Adenosylhomocysteinase (LOC100282150) in Zea mays

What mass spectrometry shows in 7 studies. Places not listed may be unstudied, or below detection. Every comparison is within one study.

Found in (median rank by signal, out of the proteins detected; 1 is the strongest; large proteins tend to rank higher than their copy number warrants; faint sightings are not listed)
root — rank 3 of 1600 (4 studies, 1 to 5)
root (Zea mays with Herbaspirillum seropedicae) — rank 9 of 1000 (1 study)
leaf — rank 170 of 1600 (2 studies, 13 to 330)
embryo — rank 310 of 1700 (1 study)
callus — rank 370 of 1400 (1 study)

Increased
callus induced from mature embryo (one month) vs mature embryo, in callus induced in culture from mature zygotic embryos of maize Tuxpeño VS-535 vs mature zygotic embryos of maize Tuxpeño VS-535: 3.1-fold (n=3)

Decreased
mature embryo vs immature embryo, in mature zygotic embryos of maize Tuxpeño VS-535 vs immature zygotic embryos of maize Tuxpeño VS-535: 2.1-fold (n=3)